## Sus scrofa Apolipoprotein R (APOR)

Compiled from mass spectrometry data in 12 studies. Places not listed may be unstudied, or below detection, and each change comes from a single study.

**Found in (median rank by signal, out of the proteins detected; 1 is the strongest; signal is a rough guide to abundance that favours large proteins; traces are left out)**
• blood plasma: no. 86 of 1000 (1 study)
• blood serum: no. 56 of 320 (1 study)
• granulosa cells: no. 730 of 3700 (2 studies, 96 to 1400)
• lung: no. 1600 of 6100 (1 study)
• skeletal muscle: no. 1100 of 2600 (2 studies, 820 to 1400)
• lung: no. 1700 of 4600 (1 study)
• lung upper lobe: no. 1500 of 2900 (1 study)
• liver: no. 3500 of 5600 (1 study)
• pancreas: no. 4000 of 6900 (1 study)

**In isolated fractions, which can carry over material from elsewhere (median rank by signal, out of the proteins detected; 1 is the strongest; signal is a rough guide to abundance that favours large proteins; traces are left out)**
• blood plasma, depleted of abundant proteins: no. 210 of 1100 (1 study)

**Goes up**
• Duchenne muscular dystrophy model (DMD exon 52 deletion) vs wild type [skeletal muscle (tibialis cranialis) of 3.5-month-old pigs]: 2.6× (n=3)

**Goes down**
• abdominal sepsis with early APRV vs sham laparotomy [blood plasma of female Yorkshire pigs depleted of abundant proteins, 36 h into the experiment]: 3.1× (n=4)
• endpoint after lavage and harmful ventilation vs before injury [lung biopsies of anaesthetised Yorkshire pigs]: 10× (n=2)